# leuD 3-isopropylmalate dehydratase small subunit, Mycobacterium tuberculosis [P9WK95]

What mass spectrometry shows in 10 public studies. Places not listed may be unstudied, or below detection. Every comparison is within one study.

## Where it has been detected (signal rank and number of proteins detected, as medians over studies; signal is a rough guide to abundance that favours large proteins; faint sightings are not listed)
cultured cells | rank 620 of 2000 (10 studies, middle half 420 to 840)

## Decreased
corramycin (0.125x MIC, 5 d) vs DMSO [Mycobacterium tuberculosis H37Ra cells grown in 7H9 medium with OADC]: 1.5x (n=4)
acid stress pH 4.5 vs pH 6.5 [cell lysate of Mycobacterium tuberculosis clinical isolate S169 cultures]: 1.6x (n=3)